== Proteome of cultured mouse Pmel CD8 T cells activated with gp100 peptide and IL-2 (1 to 189 of 2269) ==

Pmel transgenic mice carry CD8 T cells whose receptor recognises the gp100 melanoma antigen. Splenocytes from these mice were activated with gp100 peptide and interleukin-2 for three days, then expanded for three more days in culture. These are the untreated controls from a study testing how the slow-release hydrogen sulfide donor GYY4137 affects T cell redox state, Golgi stress and antitumour function.

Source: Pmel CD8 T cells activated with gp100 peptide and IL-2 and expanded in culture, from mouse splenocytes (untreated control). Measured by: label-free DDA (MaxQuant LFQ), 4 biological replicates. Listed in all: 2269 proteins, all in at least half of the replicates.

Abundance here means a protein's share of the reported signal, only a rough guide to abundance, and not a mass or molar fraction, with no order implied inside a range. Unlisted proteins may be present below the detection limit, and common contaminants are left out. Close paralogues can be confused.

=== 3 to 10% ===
Gene,Protein name
Actg1/Actb,"Actin, cytoplasmic 2"
Hist1h2ap/Hist1h2ao/Hist1h2an/…,Histone H2A type 1-P
Hist1h2bp/H2bc12/H2bc3/…,Histone H2B type 1-P

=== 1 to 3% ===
Gene name,Protein name
Eef1a1/Eef1a2,Elongation factor 1-alpha 1
Eno1,Alpha-enolase
Gapdh,Glyceraldehyde-3-phosphate dehydrogenase
H4c1,Histone H4
Hsp90aa1,Heat shock protein HSP 90-alpha
Myh10,Myosin-10
Pkm,Pyruvate kinase PKM
Ppia,Peptidyl-prolyl cis-trans isomerase A
Tuba1c,Tubulin alpha-1C chain

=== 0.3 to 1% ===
Gene,Protein
Aldoa,Fructose-bisphosphate aldolase A
Arhgdia,Rho GDP-dissociation inhibitor 1
Atp5f1b,"ATP synthase F(1) complex catalytic subunit beta, mitochondrial"
Calm3/Calm2/Calm1,Calmodulin-3
Cfl1,Cofilin-1
Cse1l,Exportin-2
Gzmb,"Granzyme B(G,H)"
Hnrnpa2b1,Heterogeneous nuclear ribonucleoproteins A2/B1
Hsp90ab1,Heat shock protein HSP 90-beta
Hsp90b1,Endoplasmin
Hspa5,Endoplasmic reticulum chaperone BiP
Hspa8,Heat shock cognate 71 kDa protein
Lcp1,Plastin-2
Ldha,L-lactate dehydrogenase A chain
Ncl,Nucleolin
Pfn1,Profilin-1
Pgam1,Phosphoglycerate mutase 1
Pgk1,Phosphoglycerate kinase 1
Ptma,Prothymosin alpha
Rplp2,Large ribosomal subunit protein P2
Tagln2,Transgelin-2
Tpi1,Triosephosphate isomerase
Tubb5,Tubulin beta-5 chain
Txn,Thioredoxin
Uba52/Rps27a/Ubb/…,Ubiquitin-ribosomal protein eL40 fusion protein
Vim,Vimentin
Ywhae,14-3-3 protein epsilon
Ywhaz,14-3-3 protein zeta/delta

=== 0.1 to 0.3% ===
Gene name,Name
Actr3,Actin-related protein 3
Akt1,RAC-alpha serine/threonine-protein kinase
Anp32e,Acidic leucine-rich nuclear phosphoprotein 32 family member E
Anxa2,Annexin A2
Anxa6,Annexin A6
Arhgdib,Rho GDP-dissociation inhibitor 2
Arpc4,Actin-related protein 2/3 complex subunit 4
Atp5f1a,"ATP synthase F(1) complex subunit alpha, mitochondrial"
Banf1,Barrier-to-autointegration factor
Blmh,Bleomycin hydrolase
Calr,Calreticulin
Cap1,Adenylyl cyclase-associated protein 1
Capza2,F-actin-capping protein subunit alpha-2
Ccdc18,Coiled-coil domain-containing protein 18
Cct2,T-complex protein 1 subunit beta
Cct3,T-complex protein 1 subunit gamma
Cct4,T-complex protein 1 subunit delta
Cct5,T-complex protein 1 subunit epsilon
Cct6a,T-complex protein 1 subunit zeta
Cct7,T-complex protein 1 subunit eta
Cct8,T-complex protein 1 subunit theta
Clic1,Chloride intracellular channel protein 1
Cltc,Clathrin heavy chain 1
Coro1a,Coronin-1A
Ddx39a,ATP-dependent RNA helicase DDX39A
Ddx5,Probable ATP-dependent RNA helicase DDX5
Eef1b,Elongation factor 1-beta
Eef1d,Elongation factor 1-delta
Eef1g,Elongation factor 1-gamma
Eef2,Elongation factor 2
Eif4a1,Eukaryotic initiation factor 4A-I
Eif4h,Eukaryotic translation initiation factor 4H
Eif5a,Eukaryotic translation initiation factor 5A-1
Fsip2,Fibrous sheath-interacting protein 2
Gdi2,Rab GDP dissociation inhibitor beta
Got2,"Aspartate aminotransferase, mitochondrial"
Gpi,Glucose-6-phosphate isomerase
H2-D1/H2-L,"H-2 class I histocompatibility antigen, D-B alpha chain"
H3-3a/H3c2/H3c1/…,Histone H3.3
Hmgb1,High mobility group protein B1
Hmgb2,High mobility group protein B2
Hnrnpa0,Heterogeneous nuclear ribonucleoprotein A0
Hnrnpa1,Heterogeneous nuclear ribonucleoprotein A1
Hnrnpa3,Heterogeneous nuclear ribonucleoprotein A3
Hnrnpab,Heterogeneous nuclear ribonucleoprotein A/B
Hnrnpc,Heterogeneous nuclear ribonucleoproteins C1/C2
Hnrnpd,Heterogeneous nuclear ribonucleoprotein D0
Hnrnpf,Heterogeneous nuclear ribonucleoprotein F
Hnrnpk,Heterogeneous nuclear ribonucleoprotein K
Hnrnpu,Heterogeneous nuclear ribonucleoprotein U
Hprt1,Hypoxanthine-guanine phosphoribosyltransferase
Hspa9,"Stress-70 protein, mitochondrial"
Hspd1,"60 kDa heat shock protein, mitochondrial"
Hspe1,"10 kDa heat shock protein, mitochondrial"
Kpnb1,Importin subunit beta-1
Lgals1,Galectin-1
Mdh2,"Malate dehydrogenase, mitochondrial"
Mif,Macrophage migration inhibitory factor
Msn,Moesin
Myh9,Myosin-9
Myl6,Myosin light polypeptide 6
Naca,Nascent polypeptide-associated complex subunit alpha
Nap1l1,Nucleosome assembly protein 1-like 1
Nme1,Nucleoside diphosphate kinase A
Nme2,Nucleoside diphosphate kinase B
Npm1,Nucleophosmin
Pcbp1,Poly(rC)-binding protein 1
Pcbp2,Poly(rC)-binding protein 2
Pcna,Proliferating cell nuclear antigen
Pdia3,Protein disulfide-isomerase A3
Pdia6,Protein disulfide-isomerase A6
Pfkp,"ATP-dependent 6-phosphofructokinase, platelet type"
Phb2,Prohibitin-2
Phgdh,D-3-phosphoglycerate dehydrogenase
Ppib,Peptidyl-prolyl cis-trans isomerase B
Ppp2r1a,Serine/threonine-protein phosphatase 2A 65 kDa regulatory subunit A alpha isoform
Prdx1,Peroxiredoxin-1
Prdx4,Peroxiredoxin-4
Psme1,Proteasome activator complex subunit 1
Ptprc,Receptor-type tyrosine-protein phosphatase C
Rab6a/Rab6b,Ras-related protein Rab-6A
Rac2,Ras-related C3 botulinum toxin substrate 2
Rack1,Small ribosomal subunit protein RACK1
Ran,GTP-binding nuclear protein Ran
Ranbp1,Ran-specific GTPase-activating protein
Rap1b/Rap1a,Ras-related protein Rap-1b
Rbbp4,Histone-binding protein RBBP4
Rpl11,Large ribosomal subunit protein uL5
Rpl12,Large ribosomal subunit protein uL11
Rpl21,Large ribosomal subunit protein eL21
Rpl22,Large ribosomal subunit protein eL22
Rpl23a,Large ribosomal subunit protein uL23
Rpl27a,Large ribosomal subunit protein uL15
Rpl31,Large ribosomal subunit protein eL31
Rpl9,Large ribosomal subunit protein uL6
Rplp0,Large ribosomal subunit protein uL10
Rps10,Small ribosomal subunit protein eS10
Rps12,Small ribosomal subunit protein eS12
Rps19,Small ribosomal subunit protein eS19
Rps2,Small ribosomal subunit protein uS5
Rps20,Small ribosomal subunit protein uS10
Rps28,Small ribosomal subunit protein eS28
Rps3,Small ribosomal subunit protein uS3
Rps7,Small ribosomal subunit protein eS7
Rpsa,Small ribosomal subunit protein uS2
Set,Protein SET
Sfpq,"Splicing factor, proline- and glutamine-rich"
Shmt2,"Serine hydroxymethyltransferase, mitochondrial"
Slc25a5,ADP/ATP translocase 2
Snrpd3,Small nuclear ribonucleoprotein Sm D3
Srsf7,Serine/arginine-rich splicing factor 7
Stip1,Stress-induced-phosphoprotein 1
Sub1,Activated RNA polymerase II transcriptional coactivator p15
Syncrip,Heterogeneous nuclear ribonucleoprotein Q
Thy1,Thy-1 membrane glycoprotein
Tkt,Transketolase
Tpm3,Tropomyosin alpha-3 chain
Tpt1,Translationally-controlled tumor protein
Tubb4b,Tubulin beta-4B chain
Uba1,Ubiquitin-like modifier-activating enzyme 1
Vcp,Transitional endoplasmic reticulum ATPase
Vdac3,Non-selective voltage-gated ion channel VDAC3

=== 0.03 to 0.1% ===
Gene name,Name
Actn4,Alpha-actinin-4
Arf3/Arf1/Arf2,ADP-ribosylation factor 3
B2m,Beta-2-microglobulin
Canx,Calnexin
Capzb,F-actin-capping protein subunit beta
Cbx3,Chromobox protein homolog 3
Cs,"Citrate synthase, mitochondrial"
Ero1a,ERO1-like protein alpha
Fdps,Farnesyl pyrophosphate synthase
Gnb1,Guanine nucleotide-binding protein G(I)/G(S)/G(T) subunit beta-1
Ostf1,Osteoclast-stimulating factor 1
P4hb,Protein disulfide-isomerase
Pabpc1,Polyadenylate-binding protein 1
Phb1,Prohibitin 1
Psma5,Proteasome subunit alpha type-5
Ptbp1,Polypyrimidine tract-binding protein 1
Rab1b,Ras-related protein Rab-1B
Rpl3,Large ribosomal subunit protein uL3
Rps23,Small ribosomal subunit protein uS12
Rps24,Small ribosomal subunit protein eS24
Rps8,Small ribosomal subunit protein eS8
Sh3bgrl3,SH3 domain-binding glutamic acid-rich-like protein 3
Srsf3,Serine/arginine-rich splicing factor 3
Tardbp,TAR DNA-binding protein 43
Tcp1,T-complex protein 1 subunit alpha
Tuba4a,Tubulin alpha-4A chain
Vdac1,Non-selective voltage-gated ion channel VDAC1

Glycolytic enzymes such as Gapdh, Eno1, Pkm, Ldha, Pgk1, Tpi1 and Aldoa sit near the top, as expected for activated, proliferating T cells that rely on aerobic glycolysis. Granzyme B reflects the cytotoxic T cell identity, and plastin-2 the leukocyte origin. The cultures were started from whole splenocytes rather than purified T cells, so a small contribution from other spleen cells cannot be excluded. The study describes three biological replicates per group, each measured in triplicate, so some replicates are likely repeat runs of the same culture rather than independent samples.